# SUCLG1 Succinate--CoA ligase, Cricetulus griseus [G3HQ05]

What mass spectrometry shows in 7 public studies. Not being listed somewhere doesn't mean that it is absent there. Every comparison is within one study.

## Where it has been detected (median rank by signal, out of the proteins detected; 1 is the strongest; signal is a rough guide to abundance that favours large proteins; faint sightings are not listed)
• CHO cells  rank 210 of 1100 (1 study)
• CHO-K1GS cells  rank 720 of 4700 (1 study)
• CHO-K1 cells  rank 610 of 3000 (5 studies, 260 to 1500)

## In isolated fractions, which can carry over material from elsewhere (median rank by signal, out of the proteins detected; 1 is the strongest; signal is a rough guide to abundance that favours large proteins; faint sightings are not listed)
• CHO cells, subcellular fractions pooled  rank 340 of 4600 (1 study)